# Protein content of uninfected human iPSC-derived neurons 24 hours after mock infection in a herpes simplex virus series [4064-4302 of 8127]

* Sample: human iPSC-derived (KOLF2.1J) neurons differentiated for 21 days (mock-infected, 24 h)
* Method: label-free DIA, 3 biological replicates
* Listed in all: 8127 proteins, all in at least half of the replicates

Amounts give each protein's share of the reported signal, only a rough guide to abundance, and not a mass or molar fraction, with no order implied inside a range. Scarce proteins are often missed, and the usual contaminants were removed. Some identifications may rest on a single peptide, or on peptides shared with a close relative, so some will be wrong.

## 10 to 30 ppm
Multidrug resistance-associated protein 1 (ABCC1); Putative protein-lysine deacylase ABHD14B (ABHD14B); 1-acylglycerol-3-phosphate O-acyltransferase ABHD5 (ABHD5); Tyrosine-protein kinase ABL1 (ABL1/ABL2); Acetyl-CoA carboxylase 2 (ACACB); Arf-GAP with coiled-coil, ANK repeat and PH domain-containing protein 3 (ACAP3); Disintegrin and metalloproteinase domain-containing protein 22 (ADAM22); Disintegrin and metalloproteinase domain-containing protein 23 (ADAM23); Arf-GAP with GTPase, ANK repeat and PH domain-containing protein 2 (AGAP2); Protein argonaute-3 (AGO3); A-kinase anchor protein 17A (AKAP17A); E3 ubiquitin-protein ligase AMFR (AMFR); Anaphase-promoting complex subunit 2 (ANAPC2); Anoctamin-8 (ANO8); Amyloid-beta A4 precursor protein-binding family A member 2 (APBA2); Rho GTPase-activating protein 5 (ARHGAP5); AT-rich interactive domain-containing protein 2 (ARID2); ADP-ribosylation factor-like protein 5A (ARL5A/ARL5B); Activating signal cointegrator 1 complex subunit 1 (ASCC1); Astrotactin-1 (ASTN1); Autophagy protein 5 (ATG5); Atlastin-3 (ATL3); Ataxin-2 (ATXN2); Beta-1,4-glucuronyltransferase 1 (B4GAT1); B-cell receptor-associated protein 29 (BCAP29); Bcl-2-like protein 1 (BCL2L1); Dual E2 ubiquitin-conjugating enzyme/E3 ubiquitin-protein ligase BIRC6 (BIRC6).
Bromodomain-containing protein 1 (BRD1); Bromodomain-containing protein 3 (BRD3); Calcium/calmodulin-dependent protein kinase type 1 (CAMK1); Cerebellin-1 (CBLN1); Chromobox protein homolog 8 (CBX8); Complement decay-accelerating factor (CD55); Serine/threonine-protein kinase MRCK alpha (CDC42BPA); Threonylcarbamoyladenosine tRNA methylthiotransferase (CDKAL1); Choline kinase alpha (CHKA); Cytosolic iron-sulfur assembly component 2B (CIAO2B); Calsyntenin-3 (CLSTN3); CCR4-NOT transcription complex subunit 2 (CNOT2); Cytochrome c oxidase assembly factor 3 homolog, mitochondrial (COA3); Conserved oligomeric Golgi complex subunit 8 (COG8); COMM domain-containing protein 3 (COMMD3); 2-methoxy-6-polyprenyl-1,4-benzoquinol methylase, mitochondrial (COQ5); Serine/threonine-protein phosphatase CPPED1 (CPPED1); Catenin alpha-1 (CTNNA1); Cullin-7 (CUL7); CWF19-like protein 1 (CWF19L1); DDRGK domain-containing protein 1 (DDRGK1); Probable ATP-dependent RNA helicase DDX41 (DDX41); Probable ATP-dependent RNA helicase DDX52 (DDX52); DENN domain-containing protein 4B (DENND4B); Deoxyribose-phosphate aldolase (DERA); Diacylglycerol kinase alpha (DGKA); Dehydrogenase/reductase SDR family member 13 (DHRS13).
Disco-interacting protein 2 homolog A (DIP2A); Disks large homolog 5 (DLG5); Dynein axonemal assembly factor 5 (DNAAF5); Delta and Notch-like epidermal growth factor-related receptor (DNER); UDP-N-acetylglucosamine--dolichyl-phosphate N-acetylglucosaminephosphotransferase (DPAGT1); Dymeclin (DYM); Dual specificity tyrosine-phosphorylation-regulated kinase 1B (DYRK1B); Enoyl-CoA delta isomerase 2 (ECI2); Transcription and mRNA export factor ENY2 (ENY2); Endothelial PAS domain-containing protein 1 (EPAS1); Band 4.1-like protein 5 (EPB41L5); Ephrin type-A receptor 4 (EPHA4); Protein FAM114A2 (FAM114A2); Protein FAM171B (FAM171B); Glycosaminoglycan xylosylkinase (FAM20B); Protein FAM91A1 (FAM91A1); FAST kinase domain-containing protein 5, mitochondrial (FASTKD5); F-box/LRR-repeat protein 19 (FBXL19); F-box only protein 42 (FBXO42); F-box/WD repeat-containing protein 2 (FBXW2); Polyphosphoinositide phosphatase (FIG4); FERM domain-containing protein 3 (FRMD3); Alpha-(1,6)-fucosyltransferase (FUT8); Frizzled-3 (FZD3); N-acetylgalactosamine-6-sulfatase (GALNS); Guanine nucleotide-binding protein subunit beta-5 (GNB5); GPN-loop GTPase 1 (GPN1).
GRAM domain-containing protein 4 (GRAMD4); Glutamate receptor 4 (GRIA4); Glutamate receptor ionotropic, delta-1 (GRID1); Translation factor GUF1, mitochondrial (GUF1); Beta-glucuronidase (GUSB); HEAT repeat-containing protein 3 (HEATR3); E3 ubiquitin-protein ligase HECTD1 (HECTD1); Hydroxymethylglutaryl-CoA lyase, mitochondrial (HMGCL); Non-histone chromosomal protein HMG-14 (HMGN1); Homer protein homolog 3 (HOMER3); Protein Hook homolog 3 (HOOK3); Intraflagellar transport protein 25 homolog (IFT25); Interleukin-17 receptor D (IL17RD); U3 small nucleolar ribonucleoprotein protein IMP3 (IMP3); Integrator complex subunit 5 (INTS5); Probable E3 ubiquitin-protein ligase IRF2BPL (IRF2BPL); Janus kinase and microtubule-interacting protein 2 (JAKMIP2); BTB/POZ domain-containing protein KCTD7 (KCTD7); Kin of IRRE-like protein 3 (KIRREL3); Lipid droplet assembly factor 1 (LDAF1); LIM domain-binding protein 3 (LDB3); Inner nuclear membrane protein Man1 (LEMD3); Galectin-8 (LGALS8); Serine/threonine-protein kinase LMTK3 (LMTK3); LON peptidase N-terminal domain and RING finger protein 2 (LONRF2); Leucine-rich repeat and fibronectin type-III domain-containing protein 3 (LRFN3); Leucine-rich repeat-containing protein 41 (LRRC41).
Volume-regulated anion channel subunit LRRC8D (LRRC8D); Leucine zipper putative tumor suppressor 1 (LZTS1); Macoilin (MACO1); Membrane-bound glycerophospholipid O-acyltransferase 2 (MBOAT2); Mediator of DNA damage checkpoint protein 1 (MDC1); Mitochondrial fission factor (MFF); Calcium uptake protein 1, mitochondrial (MICU1); Calcium uptake protein 3, mitochondrial (MICU3); Vacuolar fusion protein MON1 homolog B (MON1B); Ras-related protein M-Ras (MRAS); Protein misato homolog 1 (MSTO1); Metastasis-associated protein MTA3 (MTA3); Translation initiation factor IF-3, mitochondrial (MTIF3); Neurocan core protein (NCAN); Nuclear receptor coactivator 7 (NCOA7); Necdin (NDN); Neurofilament heavy polypeptide (NEFH); Negative elongation factor A (NELFA); 60S ribosome subunit biogenesis protein NIP7 homolog (NIP7); Nucleolar protein 11 (NOL11); Nucleolar protein 6 (NOL6); H/ACA ribonucleoprotein complex subunit 3 (NOP10); NPC intracellular cholesterol transporter 1 (NPC1); Nuclear respiratory factor 1 (NRF1); Non-structural protein 1 (NS) from Influenza A virus; Nuclear pore glycoprotein p62 (NUP62); ADP-ribose glycohydrolase OARD1 (OARD1).
Origin recognition complex subunit 3 (ORC3); Origin recognition complex subunit 5 (ORC5); tRNA N6-adenosine threonylcarbamoyltransferase, mitochondrial (OSGEPL1); OTU domain-containing protein 4 (OTUD4); Inactive ubiquitin thioesterase OTULINL (OTULINL); Paladin (PALD1); PAX3- and PAX7-binding protein 1 (PAXBP1); Phenazine biosynthesis-like domain-containing protein (PBLD); Phosphatidylcholine transfer protein (PCTP); Myomegalin (PDE4DIP); Protein disulfide-isomerase A5 (PDIA5); Peroxisomal membrane protein PEX14 (PEX14); Peroxisomal membrane protein PEX16 (PEX16); Prefoldin subunit 4 (PFDN4); Membrane-associated progesterone receptor component 2 (PGRMC2); Phosphatase and actin regulator 1 (PHACTR1); Paired mesoderm homeobox protein 2A (PHOX2A/PHOX2B); Phosphatidylinositol 4,5-bisphosphate 3-kinase catalytic subunit delta isoform (PIK3CD); Pleckstrin homology domain-containing family A member 6 (PLEKHA6); DNA-directed RNA polymerase II subunit RPB7 (POLR2G); Peptidyl-prolyl cis-trans isomerase E (PPIE); Protein phosphatase PTC7 homolog (PPTC7); Mitochondrial ribonuclease P catalytic subunit (PRORP); Protein PRRC2B (PRRC2B); Serine protease 1 (PRSS1/TMPRSS13); Neurotrypsin (PRSS12); Putative peptidyl-tRNA hydrolase PTRHD1 (PTRHD1).
Transcriptional regulator protein Pur-beta (PURB); Pyrroline-5-carboxylate reductase 3 (PYCR3); Glutamyl-tRNA(Gln) amidotransferase subunit A, mitochondrial (QRSL1); Sulfhydryl oxidase 2 (QSOX2); Rab-3A-interacting protein (RAB3IP); Ran-binding protein 9 (RANBP9); RNA-binding protein 42 (RBM42); Calcipressin-1 (RCAN1); DNA-binding protein RFX2 (RFX2/RFX1/RFX3); Ral guanine nucleotide dissociation stimulator-like 2 (RGL2); RanBP2-like and GRIP domain-containing protein 3 (RGPD3/RGPD4); Regulator of G-protein signaling 7 (RGS7); E3 ubiquitin-protein ligase RNF170 (RNF170); Ribonucleoside-diphosphate reductase subunit M2 B (RRM2B); Ribosomal RNA processing protein 1 homolog A (RRP1); SAP30-binding protein (SAP30BP); Myotubularin-related protein 13 (SBF2); S phase cyclin A-associated protein in the endoplasmic reticulum (SCAPER); Protein SDA1 homolog (SDAD1); Protein sidekick-2 (SDK2); Serine dehydratase-like (SDSL); Protein sel-1 homolog 1 (SEL1L); Septin-4 (SEPTIN4); Glia-derived nexin (SERPINE2); SH3 domain-containing kinase-binding protein 1 (SH3KBP1); SHC-transforming protein 3 (SHC3); Proton-coupled zinc antiporter SLC30A1 (SLC30A1).
Zinc transporter 7 (SLC30A7); Solute carrier family 35 member B1 (SLC35B1); Zinc transporter ZIP6 (SLC39A6); Solute carrier family 41 member 3 (SLC41A3); Sodium/myo-inositol cotransporter (SLC5A3); SWI/SNF complex subunit SMARCC1 (SMARCC1); Structural maintenance of chromosomes protein 2 (SMC2); Sorting nexin-5 (SNX5); START domain-containing protein 10 (STARD10); Syntaxin-18 (STX18); Synaptotagmin-17 (SYT17); RISC-loading complex subunit TARBP2 (TARBP2); Tectonin beta-propeller repeat-containing protein 2 (TECPR2); Tuftelin-interacting protein 11 (TFIP11); Mitochondrial import inner membrane translocase subunit Tim22 (TIMM22); Metalloproteinase inhibitor 2 (TIMP2); TM2 domain-containing protein 3 (TM2D3); Transmembrane protein 121B (TMEM121B); Transmembrane protein 127 (TMEM127); BOS complex subunit TMEM147 (TMEM147); Transmembrane protein 184C (TMEM184C); EKC/KEOPS complex subunit TP53RK (TP53RK); TNF receptor-associated factor 2 (TRAF2); TNF receptor-associated factor 3 (TRAF3); Transcription intermediary factor 1-alpha (TRIM24); E3 ubiquitin-protein ligase TRIM32 (TRIM32); tRNA (guanine(26)-N(2))-dimethyltransferase (TRMT1).
tRNA (guanine(37)-N(1))-methyltransferase (TRMT5); tRNA (adenine(58)-N(1))-methyltransferase non-catalytic subunit TRM6 (TRMT6); TSC22 domain family protein 2 (TSC22D2); Ubiquitin-like protein 5 (UBL5); Ubiquilin-4 (UBQLN4); E3 ubiquitin-protein ligase UBR3 (UBR3); Uridine-cytidine kinase 1 (UCK1/UCK2); Ubiquitin carboxyl-terminal hydrolase 35 (USP35); U3 small nucleolar RNA-associated protein 15 homolog (UTP15); U3 small nucleolar RNA-associated protein 4 homolog (UTP4); Vacuolar ATPase assembly protein VMA12 (VMA12); WASH complex subunit 2A (WASHC2A/WASHC2C); pre-mRNA 3' end processing protein WDR33 (WDR33); WD repeat domain phosphoinositide-interacting protein 3 (WDR45B); WD repeat-containing protein 46 (WDR46); WD repeat-containing protein 54 (WDR54); WD repeat-containing protein 75 (WDR75); WD repeat-containing protein 91 (WDR91); Serine/threonine-protein kinase WNK1 (WNK1); Exportin-4 (XPO4); Zinc finger CCCH-type antiviral protein 1-like (ZC3HAV1L); AN1-type zinc finger protein 1 (ZFAND1); Zinc finger matrin-type protein 2 (ZMAT2).